== Proteins of seminal plasma from wild small-spotted catsharks (Scyliorhinus canicula) ==

Semen was stripped from the ampulla of the vas deferens of adult male small-spotted catsharks caught by local fisheries. The cells were spun out and the cell-free supernatant, the seminal plasma, was analysed by label-free SWATH mass spectrometry. Each sample was a pool of semen from several males landed at the same port. Proteins were matched mostly to the genome of the closely related cloudy catshark (Scyliorhinus torazame), so many carry only domain-based names.

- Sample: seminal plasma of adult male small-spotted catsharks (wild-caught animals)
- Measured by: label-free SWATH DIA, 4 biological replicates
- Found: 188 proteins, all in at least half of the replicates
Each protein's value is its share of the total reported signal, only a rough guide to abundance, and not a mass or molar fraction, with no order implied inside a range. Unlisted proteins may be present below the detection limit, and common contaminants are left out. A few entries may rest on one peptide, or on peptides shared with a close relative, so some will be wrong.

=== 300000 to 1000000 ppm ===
Symbol	Protein name
scyTo_0012419	Fibronectin

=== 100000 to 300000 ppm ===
Gene or accession	Description
A0A3G1ZJI6	Haptoglobin

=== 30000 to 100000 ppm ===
Symbol	Description
scyTo_0004938	Carboxylic ester hydrolase
scyTo_0012716	Transferrin-like domain-containing protein
scyTo_0019762	Ig-like domain-containing protein

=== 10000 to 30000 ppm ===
Gene name	Description
scyTo_0006757	Vitellogenin domain-containing protein
scyTo_0007275	Cystatin kininogen-type domain-containing protein
scyTo_0010790	Fibrinogen C-terminal domain-containing protein
scyTo_0013546	Ig-like domain-containing protein
scyTo_0015205	A2M_N_2 domain-containing protein

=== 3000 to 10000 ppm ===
Gene	Protein name
scyTo_0002457	Uncharacterized protein
scyTo_0005396	Uncharacterized protein
scyTo_0005397	A2M_N_2 domain-containing protein
scyTo_0006624	TGF_BETA_2 domain-containing protein
scyTo_0006764	Uncharacterized protein
scyTo_0007274	Cystatin kininogen-type domain-containing protein
scyTo_0010788	Fibrinogen C-terminal domain-containing protein
scyTo_0011073	Inter-alpha-trypsin inhibitor heavy chain H3
scyTo_0011126	Plasminogen
scyTo_0011755	CN hydrolase domain-containing protein
scyTo_0012794	Ig-like domain-containing protein
scyTo_0015206	A2M domain-containing protein
scyTo_0016911	Transferrin-like domain-containing protein
scyTo_0017091	Uncharacterized protein
scyTo_0017924	Alpha-macroglobulin-like TED domain-containing protein
scyTo_0018551	Alkaline phosphatase, tissue-nonspecific isozyme
scyTo_0019821	C-type lectin domain-containing protein
scyTo_0021743	Alpha-2-macroglobulin bait region domain-containing protein
scyTo_0023317	MG2 domain-containing protein

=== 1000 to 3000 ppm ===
Gene	Protein name
scyTo_0001405	Folate_rec domain-containing protein
scyTo_0003440	Uncharacterized protein
scyTo_0004491	Granzyme M
scyTo_0004983	Uncharacterized protein
scyTo_0005123	Ceruloplasmin
scyTo_0006293	von Willebrand factor
scyTo_0006791	Prostacyclin synthase
scyTo_0010069	Alkaline phosphatase
scyTo_0010853	Peptidase_M28 domain-containing protein
scyTo_0012428	VWFA domain-containing protein
scyTo_0013128	Transforming growth factor-beta-induced protein ig-h3
scyTo_0014341	Peptidase S1 domain-containing protein
scyTo_0016440	Peptidase S1 domain-containing protein
scyTo_0016772	NTR domain-containing protein
scyTo_0018718	VWFA domain-containing protein
scyTo_0019643	Chitin-binding type-2 domain-containing protein
scyTo_0020987	Ig-like domain-containing protein
scyTo_0021107	Ig-like domain-containing protein

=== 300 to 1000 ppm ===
Gene name	Protein
Col1a1	Col1a1
Q801K5	Fructose-bisphosphate aldolase
Q9DDB3	Vimentin
scyTo_0000866	LRRCT domain-containing protein
scyTo_0001591	MACPF domain-containing protein
scyTo_0001911	EF-hand domain-containing protein
scyTo_0001918	Lipocln_cytosolic_FA-bd_dom domain-containing protein
scyTo_0002072	C3/C5 convertase
scyTo_0002507	Apple domain-containing protein
scyTo_0003279	M20_dimer domain-containing protein
scyTo_0003382	Ig-like domain-containing protein
scyTo_0003439	Mesothelin-like protein
scyTo_0004776	HATPase_c domain-containing protein
scyTo_0005365	Histamine N-methyltransferase
scyTo_0005417	Anaphylatoxin-like domain-containing protein
scyTo_0005447	LCCL domain-containing protein
scyTo_0005527	Sodium channel protein
scyTo_0005834	Sushi domain-containing protein
scyTo_0005948	Uncharacterized protein
scyTo_0006114	Uncharacterized protein
scyTo_0006156	Superoxide dismutase
scyTo_0006205	Protein disulfide-isomerase
scyTo_0007717	Prothrombin
scyTo_0008784	glutathione transferase
scyTo_0008927	Clusterin
scyTo_0008986	CN hydrolase domain-containing protein
scyTo_0010653	Guanylate cyclase activator 2B
scyTo_0010713	NTR domain-containing protein
scyTo_0012280	Amino_oxidase domain-containing protein
scyTo_0012939	Hcy-binding domain-containing protein
scyTo_0014442	Uncharacterized protein
scyTo_0015458	Integrin beta
scyTo_0015476	L-lactate dehydrogenase
scyTo_0016409	NTR domain-containing protein
scyTo_0016459	SERPIN domain-containing protein
scyTo_0016558	Uncharacterized protein
scyTo_0017140	VIT domain-containing protein
scyTo_0017582	A2M_N_2 domain-containing protein
scyTo_0017749	A2M_N_2 domain-containing protein
scyTo_0018250	ZP domain-containing protein
scyTo_0018665	SERPIN domain-containing protein
scyTo_0018898	Beta-2-glycoprotein 1
scyTo_0019611	C-type lectin domain-containing protein
scyTo_0019709	C1q domain-containing protein
scyTo_0019772	Transferrin-like domain-containing protein
scyTo_0020116	IGv domain-containing protein
scyTo_0020890	Chitin-binding type-2 domain-containing protein
scyTo_0024991	SERPIN domain-containing protein
scyTo_0027773	IGv domain-containing protein

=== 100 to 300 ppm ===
Gene	Description
NM23	Nucleoside diphosphate kinase
Q801K6	Triosephosphate isomerase
scyTo_0000057	SERPIN domain-containing protein
scyTo_0001592	MACPF domain-containing protein
scyTo_0001900	Pyruvate kinase
scyTo_0005075	glutathione transferase
scyTo_0005120	Aspartate aminotransferase
scyTo_0005216	Collagen alpha-3(VI) chain
scyTo_0006689	Malic_M domain-containing protein
scyTo_0006758	Periostin
scyTo_0007730	PfkB domain-containing protein
scyTo_0008073	Argininosuccinate synthase
scyTo_0008104	Isocitrate dehydrogenase
scyTo_0009006	SMP-LTD domain-containing protein
scyTo_0009626	VWFA domain-containing protein
scyTo_0009895	SERPIN domain-containing protein
scyTo_0009896	SERPIN domain-containing protein
scyTo_0009924	Importin N-terminal domain-containing protein
scyTo_0010132	Transitional endoplasmic reticulum ATPase
scyTo_0011455	fructose-bisphosphate aldolase
scyTo_0011586	Sushi domain-containing protein
scyTo_0011745	FBPase domain-containing protein
scyTo_0012816	Peptidase M14 domain-containing protein
scyTo_0013220	EGF-like domain-containing protein
scyTo_0013587	Gp_dh_N domain-containing protein
scyTo_0014350	Transferrin-like domain-containing protein
scyTo_0015771	L-lactate dehydrogenase
scyTo_0015877	SERPIN domain-containing protein
scyTo_0016429	Cytosolic fatty-acid binding proteins domain-containing protein
scyTo_0016775	Fumarylacetoacetase
scyTo_0017295	Alpha-2-macroglobulin bait region domain-containing protein
scyTo_0017311	Gelsolin-like domain-containing protein
scyTo_0017554	Apolipoprotein E
scyTo_0017872	Link domain-containing protein
scyTo_0018394	ferroxidase
scyTo_0018616	15-hydroxyprostaglandin dehydrogenase [NAD(+)]
scyTo_0019003	Transferrin-like domain-containing protein
scyTo_0019999	Alpha-galactosidase
scyTo_0020386	S-adenosyl-L-homocysteine hydrolase NAD binding domain-containing protein
scyTo_0021189	Saposin B-type domain-containing protein
scyTo_0022144	Sushi domain-containing protein
scyTo_0022166	HATPase_c domain-containing protein
scyTo_0022822	C1q domain-containing protein
scyTo_0023495	Glutathione S-transferase
SSa	Prepro-somatostatin a

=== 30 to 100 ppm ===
Gene	Protein name
Q801J7	Creatine kinase
scyTo_0000218	Inter-alpha-trypsin inhibitor heavy chain H2
scyTo_0000918	Peroxiredoxin
scyTo_0001176	Maestro heat-like repeat-containing protein family member 1
scyTo_0002091	SCP domain-containing protein
scyTo_0003615	C-type lectin domain-containing protein
scyTo_0004050	C1q domain-containing protein
scyTo_0005085	Ig-like domain-containing protein
scyTo_0005551	Uncharacterized protein
scyTo_0006320	Uncharacterized protein
scyTo_0007101	Sushi domain-containing protein
scyTo_0007805	Histamine N-methyltransferase
scyTo_0008072	Uncharacterized protein
scyTo_0008305	Peptidase S1 domain-containing protein
scyTo_0008455	F5/8 type C domain-containing protein
scyTo_0008791	Peroxiredoxin
scyTo_0009101	PSI domain-containing protein
scyTo_0009656	Homogentisate 1,2-dioxygenase
scyTo_0010246	Heterogeneous nuclear ribonucleoprotein K
scyTo_0011087	Calreticulin
scyTo_0011486	SCP domain-containing protein
scyTo_0012819	Mesothelin
scyTo_0012820	Olfactomedin-like domain-containing protein
scyTo_0014240	Ig-like domain-containing protein
scyTo_0014259	14_3_3 domain-containing protein
scyTo_0014443	Branched-chain-amino-acid aminotransferase
scyTo_0015082	Aldo_ket_red domain-containing protein
scyTo_0015102	Sulfhydryl oxidase
scyTo_0015781	Glutathione transferase
scyTo_0017426	Glyco_18 domain-containing protein
scyTo_0018475	Peptidase S1 domain-containing protein
scyTo_0019187	Uncharacterized protein
scyTo_0020148	Uncharacterized protein
scyTo_0020234	Methyltranfer_dom domain-containing protein
scyTo_0021415	TIR domain-containing protein
scyTo_0022601	Transferrin-like domain-containing protein
scyTo_0023199	Maestro heat-like repeat-containing protein family member 1
scyTo_0024105	ML domain-containing protein
scyTo_0026980	Ig-like domain-containing protein

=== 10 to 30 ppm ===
Symbol	Protein name
scyTo_0004815	NTR domain-containing protein
scyTo_0006643	Plastocyanin-like domain-containing protein
scyTo_0012436	SMB domain-containing protein
scyTo_0016348	Phospholipid transfer protein
scyTo_0017565	formate--tetrahydrofolate ligase
scyTo_0018902	MG1 domain-containing protein
scyTo_0021752	Ig-like domain-containing protein
scyTo_0022453	Sulfotransferase

Fibronectin leads the list, followed by proteins typical of blood plasma such as haptoglobin, immunoglobulin-like proteins, transferrin-like proteins, alpha-2-macroglobulin-like proteins, fibrinogen-like proteins and kininogen-type cystatins. This suggests the shark seminal fluid carries a large share of plasma-derived protein alongside secretions of the reproductive tract.